Title: Homo sapiens SERPINI1 Neuroserpin [Q99574]

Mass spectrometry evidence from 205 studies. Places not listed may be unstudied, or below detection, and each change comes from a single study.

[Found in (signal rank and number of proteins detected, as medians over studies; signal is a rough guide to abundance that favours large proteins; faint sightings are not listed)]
• aqueous humor [#120 of 740 (6 studies, 82 to 220)]
• seminal plasma [#200 of 780 (1 study)]
• cerebrospinal fluid [#200 of 740 (28 studies, middle half 170 to 240)]
• vitreous humor [#190 of 600 (4 studies, 69 to 280)]
• tear fluid [#440 of 2700 (6 studies, 160 to 1100)]
• semen [#340 of 1300 (2 studies, 290 to 380)]
• MO3.13 cells [#430 of 2000 (3 studies, 300 to 1900)]
• sweat [#290 of 920 (2 studies, 280 to 300)]
• urine [#520 of 1700 (8 studies, middle half 430 to 650)]
• pancreatic stellate cells [#830 of 4200 (1 study)]
• pancreatic β-like cell spheroids [#640 of 2400 (1 study)]
• pancreatic duct-like organoids [#950 of 3900 (1 study)]
• TT cells [#1400 of 8100 (1 study)]
• sputum [#740 of 1800 (3 studies, 670 to 870)]
• saliva [#530 of 890 (2 studies, 340 to 710)]
• stem cell-derived islets [#1200 of 4700 (1 study)]
• tear fluid and conjunctival cells [#680 of 1100 (1 study)]
• cortical organoids [#1900 of 6100 (1 study)]
• prefrontal cortex [#2500 of 8500 (1 study)]
• induced neurons [#2100 of 5900 (5 studies, 890 to 3600)]
• OCI-Ly1 cells [#2600 of 7900 (1 study)]
• diffuse intrinsic pontine glioma cells [#1700 of 3300 (1 study)]
• bronchoalveolar lavage fluid [#1300 of 2000 (1 study)]
• hippocampal graft (Homo sapiens with Mus musculus) [#2600 of 7600 (1 study)]
• RD cells (Homo sapiens with Enterovirus A71) [#1600 of 2600 (1 study)]
• cerebral cortex [#2400 of 5600 (3 studies, 970 to 3000)]
• neurons [#2500 of 5800 (1 study)]
• hCMEC/D3 cells [#1900 of 3200 (1 study)]
• dorsolateral prefrontal cortex [#1800 of 2800 (1 study)]
• double-positive cells [#2600 of 5800 (1 study)]
• white matter [#2500 of 5200 (2 studies, 2400 to 2600)]
• BT-474 cells [#3200 of 8000 (2 studies, 1100 to 5400)]
• substantia nigra [#2600 of 5200 (1 study)]
• cerebral organoids [#3000 of 6900 (2 studies, 2300 to 3700)]
• granulosa cells [#2600 of 5200 (2 studies, 2500 to 2700)]
• parietal cortex [#2300 of 3700 (1 study)]
• iPSC-derived dopaminergic neurons [#3600 of 8800 (1 study)]
• iPSC-derived neurons [#3500 of 7500 (4 studies, 1600 to 4100)]
• frontal cortex [#2500 of 3700 (3 studies, 2200 to 3700)]
• premotor cortex [#2600 of 3700 (1 study)]
• MFM223 and MDA-MB-231 cells [#3500 of 6900 (1 study)]
• LP-1 cells [#3900 of 8100 (1 study)]
• LS1034 cells [#3900 of 7900 (1 study)]
• OPM-2 cells [#4000 of 8100 (1 study)]
• iPSC-derived midbrain dopaminergic neurons [#3700 of 6800 (2 studies, 3200 to 4200)]
• exocrine pancreas [#3400 of 5800 (2 studies, 2800 to 4000)]
• pancreatic islets [#3800 of 6900 (1 study)]
• pancreatic neuroendocrine neoplasm [#3800 of 7000 (1 study)]
• renal proximal tubular epithelial cells (Homo sapiens with BK polyomavirus) [#3700 of 6400 (1 study)]
• SW480 cells [#3800 of 6500 (2 studies, 3400 to 4200)]
• renal proximal tubular epithelial cells [#3800 of 6400 (1 study)]
• temporal cortex [#3600 of 5300 (1 study)]
• lentoid bodies [#4600 of 8700 (1 study)]
• proximal tubular epithelial cells [#4000 of 6400 (1 study)]
• SW620 cells [#4200 of 7200 (2 studies, 3400 to 5000)]
• craniopharyngioma [#3700 of 5300 (1 study)]
• articular chondrocytes [#4300 of 7200 (1 study)]
• Huh7 cells (Homo sapiens with SARS coronavirus) [#4100 of 6500 (1 study)]
• NCI-H660 cells [#5000 of 9500 (1 study)]
• induced pluripotent stem cells [#5100 of 9600 (1 study)]
• LNCaP cells [#4200 of 6400 (2 studies, 2400 to 6000)]
• NCI-H929 cells [#4800 of 8500 (1 study)]
• mammary xenograft tumor (Homo sapiens with Mus musculus) [#4700 of 8100 (1 study)]
• embryoid bodies [#5200 of 9500 (1 study)]
• choroid plexus organoids [#4200 of 6300 (1 study)]
• iPSC-derived neural cells [#4900 of 8300 (1 study)]
• HepG2 cells [#4900 of 8200 (4 studies, 3200 to 6000)]
• hESC-derived organoids [#4700 of 7200 (1 study)]
• Huh7 cells [#4500 of 6500 (1 study)]
• THP-1 macrophages [#4700 of 7100 (1 study)]
• JJN-3 cells [#5200 of 8400 (1 study)]
• prostate cancer cells [#5600 of 9600 (1 study)]
• MAST109 cells [#5500 of 8700 (1 study)]
• THP-1 macrophages (Homo sapiens with Vaccinia virus) [#5000 of 7200 (1 study)]
• SH-SY5Y cells [#5900 of 9400 (1 study)]
• iPSC-derived cardiomyocytes [#5700 of 8600 (2 studies, 3700 to 7700)]
• kidney tubular epithelial cells [#5900 of 9200 (1 study)]
• MM.1S cells [#5700 of 8300 (1 study)]

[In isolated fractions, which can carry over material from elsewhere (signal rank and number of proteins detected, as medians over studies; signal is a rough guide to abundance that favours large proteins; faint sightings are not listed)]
• LS1034 cells, culture medium [#39 of 5700 (1 study)]
• NCI-H2081 cells, culture medium [#30 of 1400 (1 study)]
• pancreatic cancer stem cells, culture medium [#100 of 1400 (1 study)]
• cerebrospinal fluid, depleted of abundant proteins [#120 of 1400 (2 studies, 110 to 130)]
• PANC-1 cells, culture medium [#120 of 1200 (1 study)]
• SW480 cells, culture medium [#240 of 5100 (1 study)]
• HEK293T cells, culture medium [#140 of 1600 (1 study)]
• pancreatic cancer cells, culture medium [#130 of 1300 (1 study)]
• MDA-MB-231 cells, culture medium [#210 of 3000 (1 study)]
• colorectal cancer organoids, culture medium [#240 of 3700 (1 study)]
• HCC4018 cells, culture medium [#190 of 1500 (1 study)]
• cerebrospinal fluid, extracellular vesicles [#230 of 1300 (1 study)]
• aqueous humor, depleted of abundant proteins [#150 of 530 (1 study)]
• WI-26 fibroblasts, culture medium [#290 of 2000 (1 study)]
• NB-19 cells, culture medium [#200 of 750 (1 study)]
• iPSC-derived cardiomyocytes, culture medium [#280 of 1500 (1 study)]
• HEK293 cells, culture medium [#280 of 1300 (1 study)]
• Man-13 embryonic stem cells, culture medium [#450 of 2300 (1 study)]
• adipocytes, culture medium [#380 of 1600 (1 study)]
• HCT116 cells, culture medium [#500 of 2500 (1 study)]
• bone marrow mesenchymal stromal cells, culture medium [#450 of 1900 (1 study)]
• urine, extracellular vesicles [#540 of 2700 (3 studies, 340 to 650)]
• HPDE cells, culture medium [#480 of 2000 (1 study)]
• stem cells from human exfoliated deciduous teeth, culture medium [#550 of 2100 (1 study)]
• colorectal cancer cell lines, culture medium [#960 of 4100 (1 study)]
• HBEC34-KT cells, culture medium [#1200 of 5000 (1 study)]

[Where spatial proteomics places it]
• nucleus (UniProt gives secreted and cytoplasmic vesicle) [NCI-H1568 cells, NCI-H727 cells]
• endoplasmic reticulum (UniProt gives secreted and cytoplasmic vesicle) [SGBS adipocytes, iNeurons]
• nucleosol (UniProt gives secreted and cytoplasmic vesicle) [HCC827 cells]

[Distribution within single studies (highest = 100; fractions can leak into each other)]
• HCC1419 cells 100, T47D cells 16, HCC38 cells 11, BT-20 cells 8, down to SUM149PT cells 6
• SUM185PE cells 100, BT-549 cells 27, HCC1937 cells 18, HCC2157 cells 14, down to MDA-MB-468 cells 9
• LC4-1 cells 100, P30-OHKUBO cells 48, NALM-16 cells 28, HPB-ALL cells 17, down to Kasumi-10 cells 3
• TT cells 100, KYSE-270 cells 3, COR-L24 cells 2, SU.86.86 cells 1

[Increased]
• human 22Rv1 prostate cancer cells vs human RWPE-1 benign prostate epithelial cells; 22Rv1 prostate cancer cells vs benign RWPE-1 cells, both in MEM: quantified only in 22Rv1 (n=3)
• migrasomes purified from human 786-O renal carcinoma cells; ITM2B knockdown vs control: 1.6-fold (n=3)
• human A431 epidermoid carcinoma cells; gefitinib (48 h) vs untreated, both with BCL6 siRNA: 1.6-fold (n=3)
• human A549 lung epithelial cells carrying an ISG15-promoter Renilla reporter (AIR cells); IFN-beta deltaS13 10x vs mock: 1.8-fold (n=3)
• conditioned medium of human adipocytes differentiated in culture from adipose-derived stem cells; HSL siRNA knockdown vs control GFP siRNA: 1.6-fold (n=8)
• high-abundance-protein-depleted serum from adult humans; COVID-19 patients vs healthy controls: 1.4-fold (n=7)
• newly synthesized secreted proteins in culture medium of patient-derived colon organoids; microsatellite stable colorectal cancer vs healthy colon: 5.6-fold (n=3)
• 10-week cortical organoids differentiated from human induced pluripotent stem cells vs human induced pluripotent stem cells (UCLiOO017-A-1 line); cortical organoids (IDMA medium) vs undifferentiated iPSCs: quantified only in IDMA organoid (n=3)
• 10-week cortical organoids differentiated from human induced pluripotent stem cells vs human induced pluripotent stem cells (UCLiOO017-A-1 line); cortical organoids (BrainPhys medium) vs undifferentiated iPSCs: quantified only in BrainPhys organoid (n=3)
• cultured human cells; FBL knockdown vs scrambled control, 48 h: 1.4-fold (n=3)
• secreted proteins in conditioned medium of cultured human cells; STM METTL3 inhibitor vs DMSO: 1.4-fold (n=4)
• human neural stem cells differentiated in culture for 14 days vs human neural stem cells in culture; 14 days of differentiation (PBS) vs undifferentiated: 3.6-fold (n=3)
• serum-free conditioned medium (secretome) of human DLD1 colorectal cancer cells; TXNIP knockout vs non-targeting control: 1.4-fold (n=3)
• patient-derived GNS166 glioma stem cells; 5 µM DDI199 (48 h) vs untreated: 34-fold (n=3)
• patient-derived GNS166 glioma stem cells cultured as adherent neural stem cell cultures; 5 µM FRB44 vs untreated: 9-fold (n=4)
• patient-derived GNS166 glioma stem cells cultured as adherent neural stem cell cultures; 5 µM FRB56 vs untreated: 14-fold (n=4)
• human HEK293T cells; chronic heat stress 39 °C for 4 days vs 37 °C, wild type: 2.6-fold (n=3)
• human HEK293T cells; chronic heat stress 39 °C for 1 day vs 37 °C, Hsp90β knockout: 2.3-fold (n=3)
• human HEK293T cells; chronic heat stress 39 °C for 4 days vs 37 °C, Hsp90β knockout: 2-fold (n=3)
• human HepG2 hepatoma cells; acetaminophen plus interleukin-6 vs interleukin-6 alone: 2.4-fold (n=3)
• human HepG2 hepatoma cells; acetaminophen vs DMSO vehicle: 2-fold (n=3)
• NP-40-soluble fraction of human IMR90 lung fibroblasts; replicative senescent vs proliferative: 1.6-fold (n=4)
• NP-40-soluble fraction of human IMR90 lung fibroblasts; replicative senescent vs proliferative, both ATP-supplemented: 4.1-fold (n=4)
• proliferative early-passage human IMR90 lung fibroblasts; Inflachromene (5 days) vs untreated: 3.2-fold (n=3)
• human IMR90 lung fibroblasts; replicative senescence vs proliferative: 2.9-fold (n=4)
• human IMR90 lung fibroblasts; replicative senescence vs proliferative, both treated with 8 uM Bortezomib for 4 h: 3.1-fold (n=4)
• human hiPSC-derived Ngn2-induced neurons vs human hiPSCs; Ngn2-induced neurons (18 days) vs hiPSCs: 5.7-fold (n=2)
• human iPSC-derived NGN2-induced glutamatergic neurons; differentiation time point 10 vs time point 1: 20-fold (n=2)
• H9 human embryonic stem cells differentiating into induced neurons by NGN2 induction; day 1 vs day 0 of neuronal differentiation: 2.1-fold (n=2)
• H9 human embryonic stem cells differentiating into induced neurons by NGN2 induction; day 2 vs day 0 of neuronal differentiation: 4-fold (n=2)
• H9 human embryonic stem cells differentiating into induced neurons by NGN2 induction; day 4 vs day 0 of neuronal differentiation: 5.7-fold (n=2)
• H9 human embryonic stem cells differentiating into induced neurons by NGN2 induction; day 6 vs day 0 of neuronal differentiation: 4.8-fold (n=2); this study has 3 more such comparisons
• human iPSC-derived cells carrying doxycycline-inducible NGN2, cultured feeder-free; day 7 of neuronal induction vs undifferentiated iPSCs: 15-fold (n=3)
• human iPSC-derived cells carrying doxycycline-inducible NGN2, cultured feeder-free; day 14 of neuronal induction vs undifferentiated iPSCs: 5.9-fold (n=3)
• human iPSC-derived cardiomyocytes; day 60 vs day 5 of maturation, cTnC D65A mutant: 3-fold (n=3)
• human KOLF2.1J iPSCs differentiated into neurons in culture; day 3 of neuronal differentiation vs undifferentiated iPSCs: 5.1-fold (n=5)
• human KOLF2.1J iPSCs differentiated into neurons in culture; day 7 of neuronal differentiation vs undifferentiated iPSCs: 21-fold (n=5)
• human KOLF2.1J iPSCs differentiated into neurons in culture; day 10 of neuronal differentiation vs undifferentiated iPSCs: 17-fold (n=5)
• human KOLF2.1J iPSCs differentiated into neurons in culture; day 14 of neuronal differentiation vs undifferentiated iPSCs: 13-fold (n=5); this study has 2 more such comparisons
• human Ff-I01 iPSCs differentiated into hepatocyte-like cells in 2D culture; day 4 of differentiation vs day 0 iPSCs: 2.1-fold (n=2)
• human Ff-I01 iPSCs differentiated into hepatocyte-like cells in 2D culture; day 7 of differentiation vs day 0 iPSCs: 11-fold (n=3)
• human Ff-I01 iPSCs differentiated into hepatocyte-like cells in 2D culture; day 9 of differentiation vs day 0 iPSCs: 6.5-fold (n=3)
• human Ff-I01 iPSCs differentiated into hepatocyte-like cells in 2D culture; day 11 of differentiation vs day 0 iPSCs: 3.7-fold (n=3); this study has 3 more such comparisons
• human K562 cells stably transduced with a lentiviral vector; LIN28A overexpression vs empty vector: 1.6-fold (n=3)
• human LUHMES cells differentiated towards neurons in culture; day 15 of differentiation vs day 0, wild type: 1.8-fold (n=3)
• early-stage non-small cell lung cancer tumours; squamous cell carcinoma vs adenocarcinoma: 1.4-fold (n=32)
• early-stage non-small cell lung cancer tumours; large cell neuroendocrine carcinoma vs adenocarcinoma: 1.6-fold (n=10)
• human MM.1S multiple myeloma cells; palbociclib (24 h) vs DMSO: 1.4-fold (n=2)
• human MM.1S multiple myeloma cells; YKL-06-102 (24 h) vs DMSO: 1.8-fold (n=2)
• human MO3.13 oligodendroglial cell line; PMA (96 h) vs untreated: 2.3-fold (n=3)
• human MO3.13 oligodendroglial cell line; PMA vs untreated: 2.4-fold (n=3)
• human NCI-H929 multiple myeloma cells; KANSL2 overexpression vs empty-vector control: 1.4-fold (n=4)
• human PANC-1 pancreatic cancer cells; RMC-7977 (168 h) vs DMSO: 3-fold (n=3)
• human PaTu-8902 pancreatic cancer cells; 5 uM brequinar (7 days) vs DMSO: 1.3-fold (n=3)
• human RD embryonal rhabdomyosarcoma cells; STAU1 knockdown vs control: 1.9-fold (n=3)
• in vitro differentiated human SGBS adipocytes; rosiglitazone vs DMSO (8 days): 1.8-fold (n=3)
• in vitro differentiated human SGBS adipocytes; 10 µM TBBPA vs DMSO (8 days): 2.9-fold (n=4)
• in vitro differentiated human SGBS adipocytes; 10 µM TBBPS vs DMSO (8 days): 2.3-fold (n=4)
• in vitro differentiated human SGBS adipocytes; 10 µM TCBPA vs DMSO (8 days): 2.4-fold (n=4)
• in vitro differentiated human SGBS adipocytes; 10 µM TCBPS vs DMSO (8 days): 1.5-fold (n=4)
• human SH-SY5Y neuroblastoma cells; retinoic acid in 10% FBS for 6 days vs undifferentiated: 2.3-fold (n=3)
• human SH-SY5Y neuroblastoma cells; retinoic acid then retinoic acid plus TPA in 10% FBS for 6 days vs undifferentiated: 4.7-fold (n=3)
• human SH-SY5Y neuroblastoma cells; retinoic acid then retinoic acid plus TPA in 3% FBS for 6 days vs undifferentiated: 3.2-fold (n=3)
• intact dorsal forebrain-enriched telencephalic organoids grown from human H9 embryonic stem cells; day 90 vs day 60: 1.9-fold (n=3)
• post-mortem middle temporal lobe grey matter from human donors; early-onset Alzheimer's disease vs age-matched cognitively unimpaired younger controls: 1.7-fold (n=11)
• human WaGa Merkel cell carcinoma cells; TA shRNA knockdown vs no knockdown, both with doxycycline for 9 days: 1.6-fold (n=3)
• human WI-38 fibroblast cells; aging vs control: 3.8-fold

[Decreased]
• cerebrospinal fluid from human donors; 1% blood spike-in vs no blood: 3.7-fold (n=4)
• conditioned medium of human DiFi colorectal cancer cells; 3D bioreactor vs 2D plate culture, exomeres: quantified only in Exomere 2D (n=3)
• conditioned medium of human DiFi colorectal cancer cells; 3D bioreactor vs 2D plate culture, supermeres: quantified only in Supermere 2D (n=3)
• human HEK293T cells; MG132 vs DMSO in complete medium: 2.2-fold (n=4)
• human HEK293T cells; MG132 vs DMSO in cysteine-free medium: 1.7-fold (n=4)
• human HepG2 hepatoma cells; diclofenac plus interleukin-6 vs interleukin-6 alone: 2.3-fold (n=3)
• human HepG2 hepatoma cells; diclofenac vs DMSO vehicle: 3-fold (n=3)
• human Huh7 hepatoma cells; MERS-CoV infection (24 h) vs mock: 1.4-fold (n=3)
• secretome (conditioned medium) of human Huh-7 cells; 5 uM alpha-amanitin (24 h) vs DMSO control: 1.8-fold (n=2)
• human H9 embryonic stem cell-derived induced neurons at day 12 of differentiation; FAM134C-GFP rescue vs double knockout without rescue: 1.3-fold (n=3)
• hSYN1::dTomato-positive cells FACS-sorted from telencephalic organoids grown from human H9 dual reporter stem cells; day 120 vs day 40 in hSYN1::dTomato+ neurons: 3-fold (n=3)
• pancreatic cells differentiated in vitro from human embryonic stem cell line HUES8; day 59 duct-like organoids vs day 13 pancreatic progenitors: 6-fold (n=3)
• human induced pluripotent stem cell-derived retinal pigment epithelium monolayers; 12 h after enzymatic dissociation vs undissociated monolayer: 2-fold (n=3)
• human induced pluripotent stem cell-derived retinal pigment epithelium monolayers; 48 h after enzymatic dissociation vs undissociated monolayer: 2.7-fold (n=3)
• human SH-SY5Y neuroblastoma cells; differentiated vs undifferentiated, wild type: 3.3-fold (n=3)
• human SW620 colorectal adenocarcinoma cells vs human SW480 colorectal adenocarcinoma cells; SW620 vs SW480 cells: 1.8-fold (n=3)
• urine of adult people; CKD stage 3 vs healthy controls: 2-fold (n=6)
• urine of adult people; CKD stage 5 vs healthy controls: 4.5-fold (n=6)
• urine of adult people; CKD stage 5 vs CKD stage 1: 3.5-fold (n=9)
• vitreous humor of patients undergoing vitrectomy, depleted of abundant proteins; proliferative diabetic retinopathy vs idiopathic epiretinal membrane: 3.2-fold (n=4)
• vitreous humor of patients undergoing vitrectomy, depleted of abundant proteins; proliferative diabetic retinopathy vs age-related macular degeneration: 3-fold (n=3)

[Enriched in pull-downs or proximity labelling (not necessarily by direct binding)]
• culture medium of human 293T cells; biotinylated glycoproteins vs non-biotinylated background, parental cells: quantified only in PAR secretome (n=4)
• culture medium of human 293T cells; biotinylated glycoproteins vs non-biotinylated background, TECPR2 mutant cells: quantified only in MUT secretome (n=4)
• primary high-grade serous ovarian cancer cells derived from patient ascites and cultured ex vivo; 3D spheres enriched for cancer stem cells vs adherent 2D culture: 2-fold (n=10)

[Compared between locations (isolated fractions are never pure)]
• cortical brain tissue of healthy adult humans; isolated cerebral vessels vs bulk cortical tissue: 2.5-fold lower (n=4)
• conditioned medium of human DiFi colorectal cancer cells; exomeres vs extracellular vesicle pellet, 2D culture: quantified only in Exomere 2D (n=3)
• conditioned medium of human DiFi colorectal cancer cells; supermeres vs extracellular vesicle pellet, 2D culture: quantified only in Supermere 2D (n=3)
• Homo sapiens; hSYN1::dTomato+ neurons vs SOX2::EGFP+ progenitors at day 40: 3.3-fold higher (n=3)
• Homo sapiens; hSYN1::dTomato+ neurons vs SOX2::EGFP+ progenitors at day 60: 3-fold higher (n=3)
• Homo sapiens; hSYN1::dTomato+ neurons vs SOX2::EGFP+ progenitors at day 90: 3.7-fold higher (n=3)